# tig – Trigger factor, Streptomyces coelicolor [Q9F314]

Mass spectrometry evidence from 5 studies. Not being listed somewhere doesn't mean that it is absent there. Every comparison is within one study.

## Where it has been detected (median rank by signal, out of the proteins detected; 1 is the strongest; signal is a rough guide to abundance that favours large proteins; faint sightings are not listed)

• cultured cells: rank 60 of 1900 (4 studies, 49 to 140)

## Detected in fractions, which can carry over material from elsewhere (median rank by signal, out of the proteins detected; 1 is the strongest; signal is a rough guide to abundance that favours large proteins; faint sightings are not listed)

• cultured cells, 70S ribosome fraction: rank 90 of 390 (1 study)

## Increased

• strain 2H1I vs wild type [Streptomyces coelicolor colonies grown on SFM agar]: 1.6x (n=3)
• strain 9H1A vs wild type [Streptomyces coelicolor colonies grown on SFM agar]: 1.9x (n=3)
• strain 9H1B vs wild type [Streptomyces coelicolor colonies grown on SFM agar]: 1.6x (n=3)

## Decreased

• tetracycline (0.25 µg/ml, 2 h) vs untreated, in wild type [70S ribosome fractions from wild-type Streptomyces coelicolor A3(2) cells]: 1.9x (n=4)